**Cecal short-chain fatty acids in cefoperazone-treated versus untreated C57BL/6 mice**

Mice were given the broad-spectrum cephalosporin cefoperazone in drinking water for ten days, followed by two days on plain water and a mock infection, and compared with mice kept on plain water throughout. Cefoperazone strongly depletes the gut microbiota, including the anaerobes that ferment fibre into short-chain fatty acids, and is used to make mice susceptible to Clostridioides difficile. Cecal contents were analysed by gas chromatography-mass spectrometry.

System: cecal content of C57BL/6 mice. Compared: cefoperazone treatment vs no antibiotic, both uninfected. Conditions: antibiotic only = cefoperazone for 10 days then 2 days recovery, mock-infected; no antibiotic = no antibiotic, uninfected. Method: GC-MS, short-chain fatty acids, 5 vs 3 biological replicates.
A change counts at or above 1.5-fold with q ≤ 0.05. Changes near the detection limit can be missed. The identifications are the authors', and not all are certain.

Of 8 compounds compared, none was higher and 5 lower in “antibiotic only” than in “no antibiotic”.

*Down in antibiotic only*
- Valeric acid  9.3-fold, 5/5 agree
- Butyric acid  6.2-fold, 5/5 agree
- Acetic acid  5.1-fold, 5/5 agree
- Hexanoic acid  2.7-fold, 5/5 agree
- Heptanoic acid  2.7-fold, 5/5 agree

Valerate, butyrate and acetate fall most after the antibiotic, consistent with loss of fermenting anaerobes. Each group was housed in a single cage, so cage-specific microbiota may contribute.